**FKBP4 – Peptidyl-prolyl cis-trans isomerase FKBP4, Oryctolagus cuniculus**

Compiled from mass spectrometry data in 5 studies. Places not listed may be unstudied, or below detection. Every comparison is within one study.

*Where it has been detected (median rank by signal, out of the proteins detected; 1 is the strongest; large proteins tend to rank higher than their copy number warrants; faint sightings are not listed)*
- adipose-derived mesenchymal stem cells — rank 120 of 1800 (1 study)
- seminal plasma — rank 130 of 460 (1 study)
- heart left ventricle — rank 700 of 4300 (1 study)
- liver (Oryctolagus cuniculus with Rabbit haemorrhagic disease virus) — rank 430 of 1200 (1 study)
- liver — rank 440 of 1100 (1 study)

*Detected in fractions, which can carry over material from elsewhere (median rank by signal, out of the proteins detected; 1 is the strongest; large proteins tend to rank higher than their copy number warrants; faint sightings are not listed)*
- sperm, membranes — rank 61 of 680 (1 study)
- brain, extracellular vesicles — rank 400 of 1600 (1 study)